# Neuromodulators in 24-hour urine of salt-insensitive adults on a low-sodium Western diet (Homo sapiens)

Urine was collected over 24 hours in the fourth week of a low-sodium feeding period in the DASH-Sodium trial. All meals were prepared for the participants on a typical Western control diet. The participants were normotensive and salt-insensitive: their blood pressure changed little between the low- and high-sodium periods. A small targeted panel of neurotransmitters and neuromodulators was measured, including catecholamines, serotonin, acetylcholine and adenosine.

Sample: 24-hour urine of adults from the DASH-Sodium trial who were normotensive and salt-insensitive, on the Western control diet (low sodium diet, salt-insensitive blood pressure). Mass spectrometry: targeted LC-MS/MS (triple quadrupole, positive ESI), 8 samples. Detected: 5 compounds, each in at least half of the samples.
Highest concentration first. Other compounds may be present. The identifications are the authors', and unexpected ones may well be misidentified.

Acetylcholine  seen in 5 of 8
Adenosine  seen in 6 of 8
Dopamine  seen in 7 of 8
Serotonin  seen in 6 of 8
Norepinephrine

Acetylcholine and adenosine lead the panel. Dopamine exceeds norepinephrine, in line with the kidney's own dopamine synthesis adding to what reaches the urine.